**F1NKG5, dimethylargininase in Gallus gallus**

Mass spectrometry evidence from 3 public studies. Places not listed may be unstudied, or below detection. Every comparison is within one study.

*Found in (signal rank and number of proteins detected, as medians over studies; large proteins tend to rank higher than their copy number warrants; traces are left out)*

- brain — no. 150 of 6300 (1 study)
- embryonic fibroblasts — no. 230 of 2300 (1 study)
- liver — no. 3100 of 5300 (1 study)